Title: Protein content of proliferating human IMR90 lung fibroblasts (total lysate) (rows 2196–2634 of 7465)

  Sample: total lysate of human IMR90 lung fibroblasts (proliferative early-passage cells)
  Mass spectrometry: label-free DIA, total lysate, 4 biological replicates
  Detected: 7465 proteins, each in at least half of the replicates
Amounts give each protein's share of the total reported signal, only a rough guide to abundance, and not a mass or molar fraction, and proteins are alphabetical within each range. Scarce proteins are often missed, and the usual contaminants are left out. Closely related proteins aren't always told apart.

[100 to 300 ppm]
symbol,protein id,name
A0A0B4J203,A0A0B4J203,receptor protein-tyrosine kinase
ABCC1,P33527,Multidrug resistance-associated protein 1
ABCF1,Q5STZ8,ATP-binding cassette sub-family F member 1
ABCF2,Q9UG63,ATP-binding cassette sub-family F member 2
ACOT8,O14734,Acyl-coenzyme A thioesterase 8
ACTB,A0A2R8YFE2,Actin beta
ACVR1,Q04771,Activin receptor type-1
ACYP1,P07311,Acylphosphatase-1
ADAT3,Q96EY9,Probable inactive tRNA-specific adenosine deaminase-like protein 3
ADGRE5,P48960,Adhesion G protein-coupled receptor E5
ADI1,Q9BV57,Acireductone dioxygenase
ADSL,P30566,Adenylosuccinate lyase
AFAP1,Q8N556,Actin filament-associated protein 1
AGPAT4,Q9NRZ5,1-acyl-sn-glycerol-3-phosphate acyltransferase delta
AGPS,O00116,"Alkyldihydroxyacetonephosphate synthase, peroxisomal"
ALDH1B1,P30837,"Aldehyde dehydrogenase X, mitochondrial"
ALG2,Q9H553,"Alpha-1,3/1,6-mannosyltransferase ALG2"
ANKRD13A,Q8IZ07,Ankyrin repeat domain-containing protein 13A
ANO10,Q9NW15,Anoctamin-10
AP3B1,O00203,AP-3 complex subunit beta-1
ARFIP1,P53367,Arfaptin-1
ARL10,Q8N8L6,ADP-ribosylation factor-like protein 10
ARL15,Q9NXU5,ADP-ribosylation factor-like protein 15
ARMC6,Q6NXE6,Armadillo repeat-containing protein 6
ARMC9,Q7Z3E5,LisH domain-containing protein ARMC9
ARMT1,Q9H993,Damage-control phosphatase ARMT1
ARRDC1,Q8N5I2,Arrestin domain-containing protein 1
ATG3,Q9NT62,Ubiquitin-like-conjugating enzyme ATG3
ATP1B1,P05026,Sodium/potassium-transporting ATPase subunit beta-1
ATP5IF1,Q9UII2,"ATPase inhibitor, mitochondrial"
ATP6V0A1,Q93050,V-type proton ATPase 116 kDa subunit a 1
ATXN2L,Q8WWM7,Ataxin-2-like protein
AUP1,Q9Y679,Lipid droplet-regulating VLDL assembly factor AUP1
AURKB,Q96GD4,Aurora kinase B
BABAM1,Q9NWV8,BRISC and BRCA1-A complex member 1
BACE1,P56817,Beta-secretase 1
BAK1,Q16611,Bcl-2 homologous antagonist/killer
BAZ1B,Q9UIG0,Tyrosine-protein kinase BAZ1B
BCCIP,Q9P287,BRCA2 and CDKN1A-interacting protein
BCLAF1,Q9NYF8,Bcl-2-associated transcription factor 1
BLMH,Q13867,Bleomycin hydrolase
BTN2A1,Q7KYR7,Butyrophilin subfamily 2 member A1
BYSL,Q13895,Bystin
C3,P01024,Complement C3
C6orf120,Q7Z4R8,UPF0669 protein C6orf120
CARD19,Q96LW7,Caspase recruitment domain-containing protein 19
CASP1,P29466,Caspase-1
CBL,P22681,E3 ubiquitin-protein ligase CBL
CD82,P27701,CD82 antigen
CDC123,O75794,Translation initiation factor eIF2 assembly protein
CDC16,Q13042,Cell division cycle protein 16 homolog
CDC34,P49427,Ubiquitin-conjugating enzyme E2 R1
CDH13,P55290,Cadherin-13
CDK2,P24941,Cyclin-dependent kinase 2
CDK5RAP3,Q96JB5,CDK5 regulatory subunit-associated protein 3
CDK7,P50613,Cyclin-dependent kinase 7
CFAP20,Q9Y6A4,Cilia- and flagella-associated protein 20
CHID1,Q9BWS9,Chitinase domain-containing protein 1
CHRAC1,Q9NRG0,Chromatin accessibility complex protein 1
CKAP5,Q14008,Cytoskeleton-associated protein 5
CLEC11A,Q9Y240,C-type lectin domain family 11 member A
CMAS,Q8NFW8,N-acylneuraminate cytidylyltransferase
CMBL,Q96DG6,Carboxymethylenebutenolidase homolog
CNOT1,A5YKK6,CCR4-NOT transcription complex subunit 1
COMMD8,Q9NX08,COMM domain-containing protein 8
CORO1A,P31146,Coronin-1A
CPNE2,Q96FN4,Copine-2
CSNK1A1,P48729,Casein kinase I isoform alpha
CSTF2T,Q9H0L4,Cleavage stimulation factor subunit 2 tau variant
CUL2,Q13617,Cullin-2
CUL4B,Q13620,Cullin-4B
CYBC1,Q9BQA9,Cytochrome b-245 chaperone 1
DAAM1,Q9Y4D1,Disheveled-associated activator of morphogenesis 1
DCK,P27707,Deoxycytidine kinase
DCUN1D1,Q96GG9,DCN1-like protein 1
DDX27,Q96GQ7,Probable ATP-dependent RNA helicase DDX27
DDX47,Q9H0S4,Probable ATP-dependent RNA helicase DDX47
DIABLO,Q9NR28,Diablo IAP-binding mitochondrial protein
DKK3,Q9UBP4,Dickkopf-related protein 3
DNAJB4,Q9UDY4,DnaJ homolog subfamily B member 4
DNMT1,P26358,DNA (cytosine-5)-methyltransferase 1
DPH6,Q7L8W6,Diphthine--ammonia ligase
DPP4,P27487,Dipeptidyl peptidase 4
DPY19L4,Q7Z388,Probable C-mannosyltransferase DPY19L4
DRAP1,Q14919,Dr1-associated corepressor
E9PSI1,E9PSI1,Transmembrane 9 superfamily member
EARS2,Q5JPH6,"Nondiscriminating glutamyl-tRNA synthetase EARS2, mitochondrial"
ECH1,Q13011,"Delta(3,5)-Delta(2,4)-dienoyl-CoA isomerase, mitochondrial"
ECPAS,J3KN16,Proteasome adapter and scaffold protein ECM29
EDIL3,O43854,EGF-like repeat and discoidin I-like domain-containing protein 3
EIF2B5,Q13144,Translation initiation factor eIF2B subunit epsilon
EIF2S2,P20042,Eukaryotic translation initiation factor 2 subunit 2
EIF4B,P23588,Eukaryotic translation initiation factor 4B
ELOVL6,Q9H5J4,Very long chain fatty acid elongase 6
EMC4,Q5J8M3,ER membrane protein complex subunit 4
EMC8,O43402,ER membrane protein complex subunit 8
EMC9,Q9Y3B6,ER membrane protein complex subunit 9
EOGT,Q5NDL2,EGF domain-specific O-linked N-acetylglucosamine transferase
ERGIC2,Q96RQ1,Endoplasmic reticulum-Golgi intermediate compartment protein 2
ESYT2,A0FGR8,Extended synaptotagmin-2
ETFDH,Q16134,"Electron transfer flavoprotein-ubiquinone oxidoreductase, mitochondrial"
EVA1B,Q9NVM1,Protein eva-1 homolog B
EXOSC2,Q13868,Exosome complex component RRP4
EXOSC4,Q9NPD3,Exosome complex component RRP41
EXOSC6,Q5RKV6,Exosome complex component MTR3
F10,P00742,Coagulation factor X
FAHD2A,Q96GK7,"Oxaloacetate tautomerase FAHD2A, mitochondrial"
FAM162B,Q5T6X4,Protein FAM162B
FAM168A,Q92567,Protein FAM168A
FAM210B,Q96KR6,"Protein FAM210B, mitochondrial"
FBXO22,Q8NEZ5,F-box only protein 22
FDXR,P22570,"NADPH:adrenodoxin oxidoreductase, mitochondrial"
FHIP2A,Q5W0V3,FHF complex subunit HOOK interacting protein 2A
FLII,Q13045,Protein flightless-1 homolog
FOXK1,P85037,Forkhead box protein K1
GAPVD1,Q14C86,GTPase-activating protein and VPS9 domain-containing protein 1
GINM1,Q9NU53,Glycoprotein integral membrane protein 1
GINS2,Q9Y248,DNA replication complex GINS protein PSF2
GLUD1,P00367,"Glutamate dehydrogenase 1, mitochondrial"
GNAI3,P08754,Guanine nucleotide-binding protein G(i) subunit alpha-3
GNAQ,P50148,Guanine nucleotide-binding protein G(q) subunit alpha
GNPNAT1,Q96EK6,Glucosamine 6-phosphate N-acetyltransferase
GPC1,P35052,Glypican-1
GPR107,G5E994,G protein-coupled receptor 107
GREM1,O60565,Gremlin-1
GRSF1,Q12849,G-rich sequence factor 1
GTF2A1,P52655,Transcription initiation factor IIA subunit 1
HCCS,P53701,Holocytochrome c-type synthase
HECTD1,Q9ULT8,E3 ubiquitin-protein ligase HECTD1
HMG20B,Q9P0W2,SWI/SNF-related matrix-associated actin-dependent regulator of chromatin subfamily E member 1-related
HMGA2,F5H2A4,High mobility group AT-hook 2
HMOX2,P30519,Heme oxygenase 2
HOMER3,Q9NSC5,Homer protein homolog 3
HSP90AB2P,Q58FF8,Putative heat shock protein HSP 90-beta 2
HTRA1,Q92743,Serine protease HTRA1
IGBP1,P78318,Immunoglobulin-binding protein 1
IMPA1,P29218,Inositol monophosphatase 1
ING5,Q8WYH8,Inhibitor of growth protein 5
ITGA6,P23229,Integrin alpha-6
ITPRIP,Q8IWB1,"Inositol 1,4,5-trisphosphate receptor-interacting protein"
IWS1,Q96ST2,Protein IWS1 homolog
JAM3,Q9BX67,Junctional adhesion molecule C
KANK2,Q63ZY3,KN motif and ankyrin repeat domain-containing protein 2
KDELR3,O43731,ER lumen protein-retaining receptor 3
KEAP1,Q14145,Kelch-like ECH-associated protein 1
KIF23,A0A7I2V5Y5,Kinesin-like protein
KIFBP,Q96EK5,KIF-binding protein
KTN1,Q86UP2,Kinectin
LAMTOR2,Q9Y2Q5,Ragulator complex protein LAMTOR2
LARP4,Q71RC2,La-related protein 4
LETM1,O95202,Mitochondrial proton/calcium exchanger protein
LGALS7,P47929,Galectin-7
LIN7C,Q9NUP9,Protein lin-7 homolog C
LLPH,Q9BRT6,Protein LLP homolog
LMAN2L,Q9H0V9,VIP36-like protein
LSG1,Q9H089,Large subunit GTPase 1 homolog
LYRM4,Q9HD34,LYR motif-containing protein 4
MAGED2,Q9UNF1,Melanoma-associated antigen D2
MAIP1,Q8WWC4,"m-AAA protease-interacting protein 1, mitochondrial"
MAK16,Q9BXY0,Protein MAK16 homolog
MAN2B1,O00754,Lysosomal alpha-mannosidase
MAP3K2,Q9Y2U5,Mitogen-activated protein kinase kinase kinase 2
MAPKAPK2,P49137,MAP kinase-activated protein kinase 2
MB21D2,Q8IYB1,Nucleotidyltransferase MB21D2
MCMBP,Q9BTE3,Mini-chromosome maintenance complex-binding protein
MECR,Q9BV79,"Enoyl-[acyl-carrier-protein] reductase, mitochondrial"
MED15,Q96RN5,Mediator of RNA polymerase II transcription subunit 15
METAP1,P53582,Methionine aminopeptidase 1
MFSD10,Q14728,Major facilitator superfamily domain-containing protein 10
MGAT1,P26572,"Alpha-1,3-mannosyl-glycoprotein 2-beta-N-acetylglucosaminyltransferase"
MIPEP,Q99797,Mitochondrial intermediate peptidase
MKKS,Q9HB66,Alternative protein MKKS
MKRN2,Q9H000,E3 ubiquitin-protein ligase makorin-2
MLF2,Q15773,Myeloid leukemia factor 2
MMTAG2,Q9BU76,Multiple myeloma tumor-associated protein 2
MRC2,Q9UBG0,C-type mannose receptor 2
MRPL13,Q9BYD1,Large ribosomal subunit protein uL13m
MRPL38,Q96DV4,Large ribosomal subunit protein mL38
MRPL41,Q8IXM3,Large ribosomal subunit protein mL41
MRPS12,O15235,Small ribosomal subunit protein uS12m
MRPS14,O60783,Small ribosomal subunit protein uS14m
MRPS21,P82921,Small ribosomal subunit protein bS21m
MRPS6,P82932,Small ribosomal subunit protein bS6m
MRPS7,Q9Y2R9,Small ribosomal subunit protein uS7m
MRRF,Q96E11,"Ribosome-recycling factor, mitochondrial"
MT-CYB,P00156,Cytochrome b
MT-ND2,P03891,NADH-ubiquinone oxidoreductase chain 2
MTA3,Q9BTC8,Metastasis-associated protein MTA3
MTDH,Q86UE4,Protein LYRIC
MTREX,P42285,Exosome RNA helicase MTR4
MYEF2,A0A0A0MQW0,Myelin expression factor 2
NAA30,Q147X3,N-alpha-acetyltransferase 30
NAT10,Q9H0A0,RNA cytidine acetyltransferase
NCAPH2,Q6IBW4,Condensin-2 complex subunit H2
NCDN,Q9UBB6,Neurochondrin
NDEL1,Q9GZM8,Nuclear distribution protein nudE-like 1
NDUFA12,Q9UI09,NADH dehydrogenase [ubiquinone] 1 alpha subcomplex subunit 12
NDUFA2,O43678,NADH dehydrogenase [ubiquinone] 1 alpha subcomplex subunit 2
NDUFAF4,Q9P032,NADH dehydrogenase [ubiquinone] 1 alpha subcomplex assembly factor 4
NDUFAF5,Q5TEU4,"Arginine-hydroxylase NDUFAF5, mitochondrial"
NDUFB9,Q9Y6M9,NADH dehydrogenase [ubiquinone] 1 beta subcomplex subunit 9
NDUFS4,O43181,"NADH dehydrogenase [ubiquinone] iron-sulfur protein 4, mitochondrial"
NELFCD,Q8IXH7,Negative elongation factor C/D
NFS1,Q9Y697,Cysteine desulfurase
NHERF1,O14745,Na(+)/H(+) exchange regulatory cofactor NHE-RF1
NIF3L1,Q9GZT8,NIF3-like protein 1
NIPSNAP2,O75323,Protein NipSnap homolog 2
NIT1,Q86X76,Deaminated glutathione amidase
NPLOC4,Q8TAT6,Nuclear protein localization protein 4 homolog
NR2C2AP,Q86WQ0,Nuclear receptor 2C2-associated protein
NT5DC3,Q86UY8,5'-nucleotidase domain-containing protein 3
NUCB1,Q02818,Nucleobindin-1
NUP107,P57740,Nuclear pore complex protein Nup107
NUP35,Q8NFH5,Nucleoporin NUP35
NUP43,Q8NFH3,Nucleoporin Nup43
NXF1,Q9UBU9,Nuclear RNA export factor 1
NXN,Q6DKJ4,Nucleoredoxin
OAS3,Q9Y6K5,2'-5'-oligoadenylate synthase 3
OCIAD1,Q9NX40,OCIA domain-containing protein 1
OGA,O60502,Protein O-GlcNAcase
OGDH,Q02218,2-oxoglutarate dehydrogenase complex component E1
OGFOD2,Q6N063,2-oxoglutarate and iron-dependent oxygenase domain-containing protein 2
ORMDL2,Q53FV1,ORM1-like protein 2
OSTM1,Q86WC4,Osteopetrosis-associated transmembrane protein 1
P3H3,Q8IVL6,Prolyl 3-hydroxylase 3
PAAF1,Q9BRP4,Proteasomal ATPase-associated factor 1
PBDC1,Q9BVG4,Protein PBDC1
PCID2,Q5JVF3,PCI domain-containing protein 2
PDE12,Q6L8Q7,"2',5'-phosphodiesterase 12"
PDE5A,O76074,"cGMP-specific 3',5'-cyclic phosphodiesterase"
PDXP,Q96GD0,Chronophin
PFDN6,O15212,Prefoldin subunit 6
PGGT1B,P53609,Geranylgeranyl transferase type-1 subunit beta
PI4K2A,Q9BTU6,Phosphatidylinositol 4-kinase type 2-alpha
PLCB3,Q01970,"1-phosphatidylinositol 4,5-bisphosphate phosphodiesterase beta-3"
PLCG1,P19174,"1-phosphatidylinositol 4,5-bisphosphate phosphodiesterase gamma-1"
PLEKHO2,Q8TD55,Pleckstrin homology domain-containing family O member 2
PLPP1,O14494,Phospholipid phosphatase 1
PMM1,Q92871,Phosphomannomutase 1
POLR1C,O15160,DNA-directed RNA polymerases I and III subunit RPAC1
POMP,Q9Y244,Proteasome maturation protein
PPCS,Q9HAB8,Phosphopantothenate--cysteine ligase
PPP1R2,P41236,Protein phosphatase inhibitor 2
PRIM2,P49643,DNA primase large subunit
PRPF4,O43172,U4/U6 small nuclear ribonucleoprotein Prp4
PRPF6,O94906,Pre-mRNA-processing factor 6
PSMD10,O75832,26S proteasome non-ATPase regulatory subunit 10
PSMG1,O95456,Proteasome assembly chaperone 1
PTPN1,P18031,Tyrosine-protein phosphatase non-receptor type 1
PTX3,P26022,Pentraxin-related protein PTX3
PVR,A0A0C4DG49,PVR cell adhesion molecule
PWP1,Q13610,Periodic tryptophan protein 1 homolog
PYGO2,Q9BRQ0,Pygopus homolog 2
RAB33B,Q9H082,Ras-related protein Rab-33B
RAB3GAP2,Q9H2M9,Rab3 GTPase-activating protein non-catalytic subunit
RAB9A,P51151,Ras-related protein Rab-9A
RABIF,P47224,Guanine nucleotide exchange factor MSS4
RAI14,Q9P0K7,Ankycorbin
RANBP3,Q9H6Z4,Ran-binding protein 3
RAP2C,Q9Y3L5,Ras-related protein Rap-2c
RBMXL1,Q96E39,"RNA binding motif protein, X-linked-like-1"
RBPMS,Q93062,RNA-binding protein with multiple splicing
RCL1,Q9Y2P8,RNA 3'-terminal phosphate cyclase-like protein
RFTN1,Q14699,Raftlin
RMDN1,Q96DB5,Regulator of microtubule dynamics protein 1
RNF130,Q86XS8,E3 ubiquitin-protein ligase RNF130
RSL1D1,O76021,Ribosomal L1 domain-containing protein 1
RTF1,Q92541,RNA polymerase-associated protein RTF1 homolog
RUNX1,Q01196,Runt-related transcription factor 1
S100A4,P26447,Protein S100-A4
SAR1B,Q9Y6B6,Small COPII coat GTPase SAR1B
SCO1,O75880,"Protein SCO1 homolog, mitochondrial"
SDF2,Q99470,Stromal cell-derived factor 2
SEC23IP,Q9Y6Y8,SEC23-interacting protein
SELENOH,Q8IZQ5,Selenoprotein H
SEMA5A,Q13591,Semaphorin-5A
SERINC3,Q13530,Serine incorporator 3
SETD7,Q8WTS6,Histone-lysine N-methyltransferase SETD7
SGTA,O43765,Small glutamine-rich tetratricopeptide repeat-containing protein alpha
SH3GLB2,Q9NR46,Endophilin-B2
SHMT1,P34896,"Serine hydroxymethyltransferase, cytosolic"
SHOC2,Q9UQ13,Leucine-rich repeat protein SHOC-2
SLC11A2,P49281,Natural resistance-associated macrophage protein 2
SLC20A1,Q8WUM9,Sodium-dependent phosphate transporter 1
SLFN5,Q08AF3,Schlafen family member 5
SMARCA5,O60264,SWI/SNF-related matrix-associated actin-dependent regulator of chromatin subfamily A member 5
SMURF2,Q9HAU4,E3 ubiquitin-protein ligase SMURF2
SMYD5,Q6GMV2,Protein-lysine N-trimethyltransferase SMYD5
SNX18,Q96RF0,Sorting nexin-18
STAM2,O75886,Signal transducing adapter molecule 2
STARD3NL,O95772,STARD3 N-terminal-like protein
STAT3,A0A7I2YQI1,Signal transducer and activator of transcription
STAU1,O95793,Double-stranded RNA-binding protein Staufen homolog 1
STK24,Q9Y6E0,Serine/threonine-protein kinase 24
STK39,A0A8V8TKT5,non-specific serine/threonine protein kinase
STRN4,Q9NRL3,Striatin-4
STXBP1,P61764,Syntaxin-binding protein 1
STXBP3,O00186,Syntaxin-binding protein 3
SURF6,O75683,Surfeit locus protein 6
SYT11,Q9BT88,Synaptotagmin-11
TAX1BP1,Q86VP1,Tax1-binding protein 1
TBC1D15,Q8TC07,TBC1 domain family member 15
TBL1XR1,Q9BZK7,F-box-like/WD repeat-containing protein TBL1XR1
TBL2,Q9Y4P3,Transducin beta-like protein 2
TBPL1,P62380,TATA box-binding protein-like 1
TCEA1,P23193,Transcription elongation factor A protein 1
TCF3,P15923,Transcription factor E2-alpha
TFAM,Q00059,"Transcription factor A, mitochondrial"
TFCP2,Q12800,Alpha-globin transcription factor CP2
TGFB1I1,O43294,Transforming growth factor beta-1-induced transcript 1 protein
TGS1,Q96RS0,Trimethylguanosine synthase
THEM4,Q5T1C6,Acyl-coenzyme A thioesterase THEM4
THOC3,Q96J01,THO complex subunit 3
THUMPD3,Q9BV44,tRNA (guanine(6)-N(2))-methyltransferase THUMP3
TIMM44,O43615,Mitochondrial import inner membrane translocase subunit TIM44
TM7SF3,Q9NS93,Transmembrane 7 superfamily member 3
TMEM106B,Q9NUM4,Transmembrane protein 106B
TMEM119,Q4V9L6,Transmembrane protein 119
TMEM201,Q5SNT2,Transmembrane protein 201
TOP2B,Q02880,DNA topoisomerase 2-beta
TOR1B,O14657,Torsin-1B
TPMT,P51580,Thiopurine S-methyltransferase
TPP1,O14773,Tripeptidyl-peptidase 1
TRAFD1,O14545,TRAF-type zinc finger domain-containing protein 1
TRAPPC4,Q9Y296,Trafficking protein particle complex subunit 4
TRIM23,P36406,E3 ubiquitin-protein ligase TRIM23
TRMT1,Q9NXH9,tRNA (guanine(26)-N(2))-dimethyltransferase
TRMT6,Q9UJA5,tRNA (adenine(58)-N(1))-methyltransferase non-catalytic subunit TRM6
TTLL12,Q14166,Tubulin--tyrosine ligase-like protein 12
TUBB2A,Q13885,Tubulin beta-2A chain
TXN2,Q99757,"Thioredoxin, mitochondrial"
TYW3,Q6IPR3,tRNA wybutosine-synthesizing protein 3 homolog
UBASH3B,Q8TF42,Ubiquitin-associated and SH3 domain-containing protein B
UBQLN1,Q9UMX0,Ubiquilin-1
UBTD2,Q8WUN7,Ubiquitin domain-containing protein 2
UCHL5,Q9Y5K5,Ubiquitin carboxyl-terminal hydrolase isozyme L5
UCK2,Q9BZX2,Uridine-cytidine kinase 2
UFM1,P61960,Ubiquitin-fold modifier 1
UPP1,Q16831,Uridine phosphorylase 1
VEZF1,Q14119,Vascular endothelial zinc finger 1
VPS33A,Q96AX1,Vacuolar protein sorting-associated protein 33A
VPS4A,Q9UN37,Vacuolar protein sorting-associated protein 4A
VTI1B,Q9UEU0,Vesicle transport through interaction with t-SNAREs homolog 1B
WASF2,Q9Y6W5,Actin-binding protein WASF2
WASHC5,Q12768,WASH complex subunit 5
WLS,Q5T9L3,Protein wntless homolog
WNT5A,P41221,Protein Wnt-5a
XRN2,Q9H0D6,5'-3' exoribonuclease 2
YBX1,P67809,Y-box-binding protein 1
YBX3,P16989,Y-box-binding protein 3
ZC3HAV1,C9J6P4,"Zinc finger CCCH-type containing, antiviral 1"
ZFR,Q96KR1,Zinc finger RNA-binding protein
ZFTRAF1,P0DTL6,Zinc finger TRAF-type-containing protein 1
ZKSCAN8,Q15776,Zinc finger protein with KRAB and SCAN domains 8
ZNF830,Q96NB3,Zinc finger protein 830

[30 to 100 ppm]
symbol,accession,protein
AK5,Q9Y6K8,Adenylate kinase isoenzyme 5
APPL2,Q8NEU8,DCC-interacting protein 13-beta
ARFGAP2,Q8N6H7,ADP-ribosylation factor GTPase-activating protein 2
ARL2BP,Q9Y2Y0,ADP-ribosylation factor-like protein 2-binding protein
ARSA,P15289,Arylsulfatase A
ATP6AP2,O75787,Renin receptor
ATP6V1C1,P21283,V-type proton ATPase subunit C 1
ATP8B1,O43520,Phospholipid-transporting ATPase IC
B3GAT3,O94766,Galactosylgalactosylxylosylprotein 3-beta-glucuronosyltransferase 3
BMP1,P13497,Bone morphogenetic protein 1
CCDC25,Q86WR0,Coiled-coil domain-containing protein 25
CENPV,Q7Z7K6,Centromere protein V
CPD,O75976,Carboxypeptidase D
DCAF13,Q9NV06,DDB1- and CUL4-associated factor 13
DNAJB2,P25686,DnaJ homolog subfamily B member 2
DNAJC13,O75165,DnaJ homolog subfamily C member 13
DNAJC5,Q9H3Z4,DnaJ homolog subfamily C member 5
DR1,Q01658,Protein Dr1
EMC1,Q8N766,ER membrane protein complex subunit 1
EPB41L3,Q9Y2J2,Band 4.1-like protein 3
FADD,Q13158,FAS-associated death domain protein
FAF1,Q9UNN5,FAS-associated factor 1
GEMIN5,Q8TEQ6,Gem-associated protein 5
GGA1,Q9UJY5,ADP-ribosylation factor-binding protein GGA1
GGCT,O75223,Gamma-glutamylcyclotransferase
GNA13,Q14344,Guanine nucleotide-binding protein subunit alpha-13
GOLGA2,A0A8J9BZL8,Golgin A2
GOPC,Q9HD26,Golgi-associated PDZ and coiled-coil motif-containing protein
GPN3,Q9UHW5,GPN-loop GTPase 3
GSK3B,P49841,Glycogen synthase kinase-3 beta
HSDL1,Q3SXM5,Inactive hydroxysteroid dehydrogenase-like protein 1
IAH1,Q2TAA2,Isoamyl acetate-hydrolyzing esterase 1 homolog
IGFBP7,Q16270,Insulin-like growth factor-binding protein 7
IKBKG,Q9Y6K9,NF-kappa-B essential modulator
ILVBL,A1L0T0,2-hydroxyacyl-CoA lyase 2
JUP,P14923,Junction plakoglobin
LIFR,P42702,Leukemia inhibitory factor receptor
LSM7,Q9UK45,U6 snRNA-associated Sm-like protein LSm7
MRPL20,Q9BYC9,Large ribosomal subunit protein bL20m
MRPL28,Q13084,Large ribosomal subunit protein bL28m
MRPS25,P82663,Small ribosomal subunit protein mS25
MRPS9,P82933,Small ribosomal subunit protein uS9m
MSH6,P52701,DNA mismatch repair protein Msh6
MTMR6,Q9Y217,"Phosphatidylinositol-3,5-bisphosphate 3-phosphatase MTMR6"
MTMR9,Q96QG7,Myotubularin-related protein 9
MYO1E,Q12965,Unconventional myosin-Ie
NDRG3,Q9UGV2,Protein NDRG3
NME7,Q9Y5B8,Nucleoside diphosphate kinase homolog 7
NTPCR,Q9BSD7,Cancer-related nucleoside-triphosphatase
PBXIP1,Q96AQ6,Pre-B-cell leukemia transcription factor-interacting protein 1
PC,P11498,"Pyruvate carboxylase, mitochondrial"
PCDHGB5,Q9Y5G0,Protocadherin gamma-B5
PCK2,Q16822,"Phosphoenolpyruvate carboxykinase [GTP], mitochondrial"
PDAP1,Q13442,28 kDa heat- and acid-stable phosphoprotein
PDXDC1,Q6P996,Pyridoxal-dependent decarboxylase domain-containing protein 1
PHC2,Q8IXK0,Polyhomeotic-like protein 2
PHF23,Q9BUL5,PHD finger protein 23
PIGT,Q969N2,GPI-anchor transamidase component PIGT
PIGU,Q9H490,GPI-anchor transamidase component PIGU
PLA2G15,Q8NCC3,Lysosomal phospholipase A and acyltransferase
PNKP,Q96T60,Bifunctional polynucleotide phosphatase/kinase
PRKAA1,Q13131,5'-AMP-activated protein kinase catalytic subunit alpha-1
PRKCI,P41743,Protein kinase C iota type
PYCARD,Q9ULZ3,Apoptosis-associated speck-like protein containing a CARD
QTRT1,Q9BXR0,Queuine tRNA-ribosyltransferase catalytic subunit 1
RASA1,P20936,Ras GTPase-activating protein 1
RIGI,O95786,Antiviral innate immune response receptor RIG-I
SART3,A0A499FI31,"Spliceosome associated factor 3, U4/U6 recycling protein"
SCAMP1,O15126,Secretory carrier-associated membrane protein 1
SLC35C1,Q96A29,GDP-fucose transporter 1
SLC7A6,Q92536,Y+L amino acid transporter 2
SMYD3,Q9H7B4,Histone-lysine N-methyltransferase SMYD3
SP100,P23497,Nuclear autoantigen Sp-100
SRRM2,Q9UQ35,Serine/arginine repetitive matrix protein 2
STAM,Q92783,Signal transducing adapter molecule 1
SUN2,Q9UH99,SUN domain-containing protein 2
TIA1,P31483,Cytotoxic granule associated RNA binding protein TIA1
TPRKB,Q9Y3C4,EKC/KEOPS complex subunit TPRKB
TRHDE,Q9UKU6,Thyrotropin-releasing hormone-degrading ectoenzyme
TSPAN4,J3KQ42,Tetraspanin
UBA6,A0AVT1,Ubiquitin-like modifier-activating enzyme 6
UBE2H,P62256,Ubiquitin-conjugating enzyme E2 H
UBR7,Q8N806,Putative E3 ubiquitin-protein ligase UBR7
WDR43,Q15061,WD repeat-containing protein 43